Title: Cellular (salt–detergent) fraction proteome of vehicle-treated mouse E0771 mammary tumours [1-196 of 3928]

E0771 mouse breast cancer cells were grown as tumours in mice that received vehicle as the control for doramapimod, a kinase inhibitor that blocks p38 MAPKs and also hits DDR1/2 collagen receptors and MAPK12. Freeze-dried tumour powder was extracted sequentially. A high-salt CHAPS buffer first removed cellular proteins, and later steps solubilised the extracellular matrix. This page covers that first, cellular fraction.

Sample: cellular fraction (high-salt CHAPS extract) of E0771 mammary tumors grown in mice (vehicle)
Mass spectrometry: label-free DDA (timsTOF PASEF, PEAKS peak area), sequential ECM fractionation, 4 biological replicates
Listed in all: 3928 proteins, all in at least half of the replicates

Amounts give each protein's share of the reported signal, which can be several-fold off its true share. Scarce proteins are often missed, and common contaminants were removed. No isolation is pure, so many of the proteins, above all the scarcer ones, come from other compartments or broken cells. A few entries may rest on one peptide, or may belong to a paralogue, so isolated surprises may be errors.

1. Gapdh Glyceraldehyde-3-phosphate dehydrogenase | 3.5%, usual location: cytoplasm and cytosol
2. Vim Vimentin | 2.3%, usual location: cytoplasm and cytoskeleton
3. H4c1 Histone H4 | 1.9%, usual location: nucleus and chromosome
4. Pkm Pyruvate kinase PKM | 1.9%, usual location: cytoplasm and nucleus
5. Eno1 Alpha-enolase | 1.5%, usual location: cytoplasm and cell membrane
6. Hspa8 Heat shock cognate 71 kDa protein | 1.4%, usual location: cytoplasm and melanosome
7. Aldoa Fructose-bisphosphate aldolase A | 1.3%, usual location: cytoplasm and myofibril
8. Pgk1 Phosphoglycerate kinase 1 | 1.1%, usual location: cytoplasm and cytosol
9. Ppia Peptidyl-prolyl cis-trans isomerase A | 1%, usual location: cytoplasm and secreted
10. Tpi1 Triosephosphate isomerase | 0.88%, usual location: cytoplasm
11. Hsp90ab1 Heat shock protein HSP 90-beta | 0.87%, usual location: cytoplasm and melanosome
12. Plec Plectin | 0.84%, usual location: cytoplasm and cytoskeleton
13. Eef2 Elongation factor 2 | 0.83%, usual location: cytoplasm and nucleus
14. Pdia3 Protein disulfide-isomerase A3 | 0.79%, usual location: endoplasmic reticulum and melanosome
15. Myh9 Myosin-9 | 0.78%, usual location: cytoplasm and cytoskeleton
16. Atp5f1b ATP synthase F(1) complex catalytic subunit beta, mitochondrial | 0.78%, usual location: mitochondrion
17. Anxa2 Annexin A2 | 0.73%, usual location: secreted and extracellular space
18. Alb Albumin | 0.7%, usual location: secreted
19. Hspd1 60 kDa heat shock protein, mitochondrial | 0.69%, usual location: mitochondrion
20. Hspa5 Endoplasmic reticulum chaperone BiP | 0.69%, usual location: endoplasmic reticulum and melanosome
21. Hsp90b1 Endoplasmin | 0.69%, usual location: endoplasmic reticulum and sarcoplasmic reticulum lumen
22. Ldha L-lactate dehydrogenase A chain | 0.66%, usual location: cytoplasm
23. Eef1a1 Elongation factor 1-alpha 1 | 0.62%, usual location: cytoplasm and nucleus
24. Ncl Nucleolin | 0.62%, usual location: nucleus and nucleolus
25. Lgals1 Galectin-1 | 0.55%, usual location: secreted and extracellular space
26. Hbb-b1 Hemoglobin subunit beta-1 | 0.54%
27. Lmna Prelamin-A/C | 0.54%, usual location: nucleus and nucleoplasm
28. Actb Actin, cytoplasmic 1 | 0.51%, usual location: cytoplasm and cytoskeleton
29. Atp5f1a ATP synthase F(1) complex subunit alpha, mitochondrial | 0.48%, usual location: mitochondrion and cell membrane
30. Pfn1 Profilin-1 | 0.48%, usual location: cytoplasm and cytoskeleton
31. Hba Hemoglobin subunit alpha | 0.47%
32. Uba1 Ubiquitin-like modifier-activating enzyme 1 | 0.46%, usual location: cytoplasm and mitochondrion
33. Cltc Clathrin heavy chain 1 | 0.45%, usual location: cytoplasmic vesicle membrane and membrane
34. P4hb Protein disulfide-isomerase | 0.45%, usual location: endoplasmic reticulum and melanosome
35. Cct2 T-complex protein 1 subunit beta | 0.44%, usual location: cytoplasm
36. Tln1 Talin-1 | 0.43%, usual location: cell projection and ruffle membrane
37. Vcp Transitional endoplasmic reticulum ATPase | 0.42%, usual location: cytoplasm and cytosol
38. Hnrnpa2b1 Heterogeneous nuclear ribonucleoproteins A2/B1 | 0.39%, usual location: nucleus and nucleoplasm
39. Calr Calreticulin | 0.38%, usual location: endoplasmic reticulum and cytoplasm
40. Anxa5 Annexin A5 | 0.38%
41. Flna Filamin-A | 0.35%, usual location: cytoplasm and cell cortex
42. Pdia6 Protein disulfide-isomerase A6 | 0.35%, usual location: endoplasmic reticulum and cell membrane
43. Anxa1 Annexin A1 | 0.34%, usual location: nucleus and cytoplasm
44. Rack1 Small ribosomal subunit protein RACK1 | 0.34%, usual location: cell membrane and cytoplasm
45. Fasn Fatty acid synthase | 0.34%, usual location: cytoplasm and melanosome
46. Hspa9 Stress-70 protein, mitochondrial | 0.34%, usual location: mitochondrion and nucleus
47. Cct3 T-complex protein 1 subunit gamma | 0.33%, usual location: cytoplasm
48. Msn Moesin | 0.32%, usual location: cell membrane and cytoplasm
49. Ran GTP-binding nuclear protein Ran | 0.31%, usual location: nucleus and cytoplasm
50. Rpsa Small ribosomal subunit protein uS2 | 0.31%, usual location: cell membrane and cytoplasm
51. Rnh1 Ribonuclease inhibitor | 0.31%, usual location: cytoplasm and nucleus
52. Cfl1 Cofilin-1 | 0.31%, usual location: nucleus and cytoplasm
53. Dync1h1 Cytoplasmic dynein 1 heavy chain 1 | 0.3%, usual location: cytoplasm and cytoskeleton
54. Actn4 Alpha-actinin-4 | 0.3%, usual location: nucleus and cytoplasm
55. Rps3a Small ribosomal subunit protein eS1 | 0.3%, usual location: cytoplasm and nucleus
56. Pgam1 Phosphoglycerate mutase 1 | 0.29%
57. Canx Calnexin | 0.28%, usual location: endoplasmic reticulum and mitochondrion
58. Hsp90aa1 Heat shock protein HSP 90-alpha | 0.28%, usual location: nucleus and cytoplasm
59. Rpl4 Large ribosomal subunit protein uL4 | 0.28%, usual location: cytoplasm
60. Actn1 Alpha-actinin-1 | 0.28%, usual location: cytoplasm and cytoskeleton
61. Serpinh1 Serpin H1 | 0.28%, usual location: endoplasmic reticulum
62. Eef1g Elongation factor 1-gamma | 0.27%
63. Atic Bifunctional purine biosynthesis protein ATIC | 0.26%, usual location: cytoplasm and cytosol
64. Hnrnpa3 Heterogeneous nuclear ribonucleoprotein A3 | 0.26%, usual location: nucleus
65. Actg1 Actin, cytoplasmic 2 | 0.26%, usual location: cytoplasm and cytoskeleton
66. Cap1 Adenylyl cyclase-associated protein 1 | 0.25%, usual location: cell membrane
67. Hnrnpf Heterogeneous nuclear ribonucleoprotein F | 0.25%, usual location: nucleus and nucleoplasm
68. Tubb5 Tubulin beta-5 chain | 0.25%, usual location: cytoplasm and cytoskeleton
69. Dpysl2 Dihydropyrimidinase-related protein 2 | 0.25%, usual location: cytoplasm and cytosol
70. Capg Macrophage-capping protein | 0.25%, usual location: nucleus and cytoplasm
71. Tkt Transketolase | 0.24%
72. Tcp1 T-complex protein 1 subunit alpha | 0.24%, usual location: cytoplasm and cytosol
73. Vars1 Valine--tRNA ligase | 0.24%
74. Gpi Glucose-6-phosphate isomerase | 0.24%, usual location: cytoplasm and secreted
75. Rplp0 Large ribosomal subunit protein uL10 | 0.24%, usual location: nucleus and cytoplasm
76. Cct8 T-complex protein 1 subunit theta | 0.23%, usual location: cytoplasm and cytoskeleton
77. Cct5 T-complex protein 1 subunit epsilon | 0.23%, usual location: cytoplasm and cytoskeleton
78. Rpl5 Large ribosomal subunit protein uL18 | 0.23%, usual location: cytoplasm and nucleus
79. Pabpc1 Polyadenylate-binding protein 1 | 0.23%, usual location: cytoplasm and stress granule
80. Mybbp1a Myb-binding protein 1A | 0.23%, usual location: nucleus and nucleolus
81. Hnrnpu Heterogeneous nuclear ribonucleoprotein U | 0.22%, usual location: nucleus and chromosome
82. Vdac1 Non-selective voltage-gated ion channel VDAC1 | 0.22%, usual location: mitochondrion and cell membrane
83. Hnrnpa1 Heterogeneous nuclear ribonucleoprotein A1 | 0.22%, usual location: nucleus and cytoplasm
84. Rps8 Small ribosomal subunit protein eS8 | 0.22%, usual location: cytoplasm and membrane
85. Eif4a1 Eukaryotic initiation factor 4A-I | 0.22%, usual location: cytoplasm and perinuclear region
86. Rps3 Small ribosomal subunit protein uS3 | 0.21%, usual location: cytoplasm and nucleus
87. Serpinb6 Serpin B6 | 0.21%, usual location: cytoplasm
88. Got2 Aspartate aminotransferase, mitochondrial | 0.21%, usual location: mitochondrion and cell membrane
89. Flnb Filamin-B | 0.21%, usual location: cytoplasm and cell cortex
90. Ptbp1 Polypyrimidine tract-binding protein 1 | 0.2%, usual location: nucleus
91. Ywhaz 14-3-3 protein zeta/delta | 0.2%, usual location: cytoplasm and melanosome
92. Iqgap1 Ras GTPase-activating-like protein IQGAP1 | 0.2%, usual location: cell membrane and nucleus
93. Rnf213 E3 ubiquitin-protein ligase RNF213 | 0.19%, usual location: cytoplasm and cytosol
94. Rpl7a Large ribosomal subunit protein eL8 | 0.19%, usual location: cytoplasm
95. Fscn1 Fascin | 0.19%, usual location: cytoplasm and cytosol
96. Pdia4 Protein disulfide-isomerase A4 | 0.19%, usual location: endoplasmic reticulum and melanosome
97. Gdi2 Rab GDP dissociation inhibitor beta | 0.19%, usual location: cytoplasm and membrane
98. Pa2g4 Proliferation-associated protein 2G4 | 0.19%, usual location: cytoplasm and nucleus
99. Cs Citrate synthase, mitochondrial | 0.19%, usual location: mitochondrion
100. Tf Serotransferrin | 0.18%, usual location: secreted
101. Wdr1 WD repeat-containing protein 1 | 0.18%, usual location: cytoplasm and cytoskeleton
102. Hnrnpl Heterogeneous nuclear ribonucleoprotein L | 0.18%, usual location: nucleus and nucleoplasm
103. Cct4 T-complex protein 1 subunit delta | 0.18%, usual location: cytoplasm and melanosome
104. Cct7 T-complex protein 1 subunit eta | 0.18%, usual location: cytoplasm
105. Hnrnpk Heterogeneous nuclear ribonucleoprotein K | 0.18%, usual location: cytoplasm and nucleus
106. Mdh2 Malate dehydrogenase, mitochondrial | 0.18%, usual location: mitochondrion
107. Cct6a T-complex protein 1 subunit zeta | 0.18%, usual location: cytoplasm
108. Snd1 Staphylococcal nuclease domain-containing protein 1 | 0.17%, usual location: cytoplasm and nucleus
109. Rps4x Small ribosomal subunit protein eS4 | 0.17%, usual location: cytoplasm and nucleus
110. Actr3 Actin-related protein 3 | 0.17%, usual location: cytoplasm and cytoskeleton
111. Aldh2 Aldehyde dehydrogenase, mitochondrial | 0.16%, usual location: mitochondrion
112. Vwa5a von Willebrand factor A domain-containing protein 5A | 0.16%
113. Kpnb1 Importin subunit beta-1 | 0.16%, usual location: cytoplasm and nucleus
114. Dcps m7GpppX diphosphatase | 0.16%, usual location: cytoplasm and nucleus
115. Rpl6 Large ribosomal subunit protein eL6 | 0.16%, usual location: cytoplasm and cytosol
116. Mif Macrophage migration inhibitory factor | 0.16%, usual location: secreted and cytoplasm
117. Aco2 Aconitate hydratase, mitochondrial | 0.16%, usual location: mitochondrion
118. Idh1 Isocitrate dehydrogenase [NADP] cytoplasmic | 0.15%, usual location: cytoplasm and cytosol
119. Npm1 Nucleophosmin | 0.15%, usual location: nucleus and nucleolus
120. Rpl3 Large ribosomal subunit protein uL3 | 0.15%, usual location: nucleus and nucleolus
121. Gsn Gelsolin | 0.15%, usual location: cytoplasm and cytoskeleton
122. Shmt2 Serine hydroxymethyltransferase, mitochondrial | 0.15%, usual location: mitochondrion and cytoplasm
123. Hspg2 Basement membrane-specific heparan sulfate proteoglycan core protein | 0.15%, usual location: secreted and extracellular space
124. Rps6 Small ribosomal subunit protein eS6 | 0.14%, usual location: cytoplasm and nucleus
125. Hspa4 Heat shock 70 kDa protein 4 | 0.14%, usual location: cytoplasm
126. Lgals3 Galectin-3 | 0.14%, usual location: cytoplasm and nucleus
127. Psmd11 26S proteasome non-ATPase regulatory subunit 11 | 0.14%
128. Eprs1 Bifunctional glutamate/proline--tRNA ligase | 0.14%, usual location: cytoplasm and cytosol
129. Slc25a3 Solute carrier family 25 member 3 | 0.14%, usual location: mitochondrion
130. Rps18 Small ribosomal subunit protein uS13 | 0.14%, usual location: cytoplasm
131. Rps16 Small ribosomal subunit protein uS9 | 0.14%, usual location: cytoplasm and nucleus
132. Rplp2 Large ribosomal subunit protein P2 | 0.13%
133. Dars1 Aspartate--tRNA ligase, cytoplasmic | 0.13%, usual location: cytoplasm
134. Myof Myoferlin | 0.13%, usual location: cell membrane and nucleus
135. Rpl12 Large ribosomal subunit protein uL11 | 0.13%, usual location: cytoplasm
136. Phb1 Prohibitin 1 | 0.13%, usual location: mitochondrion and nucleus
137. Actr2 Actin-related protein 2 | 0.13%, usual location: cytoplasm and cytoskeleton
138. Pfkp ATP-dependent 6-phosphofructokinase, platelet type | 0.13%, usual location: cytoplasm
139. H2bc3 Histone H2B type 1-B | 0.13%, usual location: nucleus and chromosome
140. Rpl23 Large ribosomal subunit protein uL14 | 0.13%, usual location: cytoplasm
141. Ganab Neutral alpha-glucosidase AB | 0.13%, usual location: endoplasmic reticulum and Golgi
142. Mvp Major vault protein | 0.13%, usual location: cytoplasm and nucleus
143. Uggt1 UDP-glucose:glycoprotein glucosyltransferase 1 | 0.13%, usual location: endoplasmic reticulum
144. Ddx5 Probable ATP-dependent RNA helicase DDX5 | 0.13%, usual location: nucleus and nucleolus
145. Slc25a5 ADP/ATP translocase 2 | 0.13%, usual location: mitochondrion and membrane
146. Acat1 Acetyl-CoA acetyltransferase, mitochondrial | 0.13%, usual location: mitochondrion
147. Samhd1 Deoxynucleoside triphosphate triphosphohydrolase SAMHD1 | 0.12%, usual location: nucleus and chromosome
148. Ahcy Adenosylhomocysteinase | 0.12%, usual location: cytoplasm and melanosome
149. Prdx1 Peroxiredoxin-1 | 0.12%, usual location: cytoplasm
150. Flnc Filamin-C | 0.12%, usual location: cytoplasm and membrane
151. Rpl7 Large ribosomal subunit protein uL30 | 0.12%, usual location: cytoplasm
152. Vat1 Synaptic vesicle membrane protein VAT-1 homolog | 0.12%, usual location: cytoplasm and mitochondrion
153. Rps2 Small ribosomal subunit protein uS5 | 0.12%, usual location: cytoplasm and nucleus
154. Cand1 Cullin-associated NEDD8-dissociated protein 1 | 0.12%, usual location: cytoplasm and nucleus
155. Gstp1 Glutathione S-transferase P 1 | 0.12%, usual location: cytoplasm and mitochondrion
156. S100a10 Protein S100-A10 | 0.12%
157. C3 Complement C3 | 0.12%, usual location: secreted and cell surface
158. Mthfd1 C-1-tetrahydrofolate synthase, cytoplasmic | 0.12%, usual location: cytoplasm
159. Ywhae 14-3-3 protein epsilon | 0.12%, usual location: nucleus and cytoplasm
160. Prdx2 Peroxiredoxin-2 | 0.12%, usual location: cytoplasm
161. Asph Aspartyl/asparaginyl beta-hydroxylase | 0.12%, usual location: endoplasmic reticulum and sarcoplasmic reticulum membrane
162. Pgd 6-phosphogluconate dehydrogenase, decarboxylating | 0.12%, usual location: cytoplasm
163. Rps15a Small ribosomal subunit protein uS8 | 0.12%, usual location: cytoplasm and nucleus
164. Rps11 Small ribosomal subunit protein uS17 | 0.12%, usual location: cytoplasm and nucleus
165. Vcl Vinculin | 0.12%, usual location: cell membrane and cell junction
166. Ppp2r1a Serine/threonine-protein phosphatase 2A 65 kDa regulatory subunit A alpha isoform | 0.12%, usual location: cytoplasm and nucleus
167. Phb2 Prohibitin-2 | 0.12%, usual location: mitochondrion and cytoplasm
168. Hspe1 10 kDa heat shock protein, mitochondrial | 0.11%, usual location: mitochondrion
169. Ruvbl1 RuvB-like 1 | 0.11%, usual location: nucleus and nucleoplasm
170. Rps7 Small ribosomal subunit protein eS7 | 0.11%, usual location: cytoplasm and cytoskeleton
171. Vdac2 Non-selective voltage-gated ion channel VDAC2 | 0.11%, usual location: mitochondrion and membrane
172. Rtn4 Reticulon-4 | 0.11%, usual location: endoplasmic reticulum and cell membrane
173. Hnrnpm Heterogeneous nuclear ribonucleoprotein M | 0.11%, usual location: nucleus
174. Pebp1 Phosphatidylethanolamine-binding protein 1 | 0.11%, usual location: cytoplasm
175. Akr1b1 Aldo-keto reductase family 1 member B1 | 0.11%, usual location: cytoplasm
176. Ddx21 Nucleolar RNA helicase 2 | 0.11%, usual location: nucleus and nucleolus
177. Sars1 Serine--tRNA ligase, cytoplasmic | 0.11%, usual location: cytoplasm and nucleus
178. Adpgk ADP-dependent glucokinase | 0.11%, usual location: secreted
179. Rpl13 Large ribosomal subunit protein eL13 | 0.11%, usual location: cytoplasm
180. Lap3 Cytosol aminopeptidase | 0.1%, usual location: cytoplasm
181. Rpl10a Large ribosomal subunit protein uL1 | 0.1%, usual location: cytoplasm
182. Prep Prolyl endopeptidase | 0.1%, usual location: cytoplasm
183. Kars1 Lysine--tRNA ligase | 0.1%, usual location: cytoplasm and cytosol
184. Hyou1 Hypoxia up-regulated protein 1 | 0.1%, usual location: endoplasmic reticulum
185. Syncrip Heterogeneous nuclear ribonucleoprotein Q | 0.1%, usual location: nucleus and nucleoplasm
186. Rpl11 Large ribosomal subunit protein uL5 | 0.1%, usual location: nucleus and nucleolus
187. Ass1 Argininosuccinate synthase | 0.1%, usual location: cytoplasm and cytosol
188. Gart Trifunctional purine biosynthetic protein adenosine-3 | 0.1%
189. H1-1 Histone H1.1 | 0.1%, usual location: nucleus and chromosome
190. Aprt Adenine phosphoribosyltransferase | 0.1%, usual location: cytoplasm
191. Phgdh D-3-phosphoglycerate dehydrogenase | 0.1%
192. Mdh1 Malate dehydrogenase, cytoplasmic | 0.1%, usual location: cytoplasm and cytosol
193. Rpl18 Large ribosomal subunit protein eL18 | 0.1%, usual location: cytoplasm and cytosol
194. Pcbp1 Poly(rC)-binding protein 1 | 0.099%, usual location: nucleus and cytoplasm
195. Eif2s1 Eukaryotic translation initiation factor 2 subunit 1 | 0.098%, usual location: cytoplasm and stress granule
196. Snrnp200 U5 small nuclear ribonucleoprotein 200 kDa helicase | 0.097%, usual location: nucleus

Glycolytic enzymes (GAPDH, pyruvate kinase, enolase, aldolase, PGK1), chaperones and vimentin lead the list, as expected for a soluble cellular extract of a growing tumour. Albumin and haemoglobin chains are also high because the tumour tissue held blood.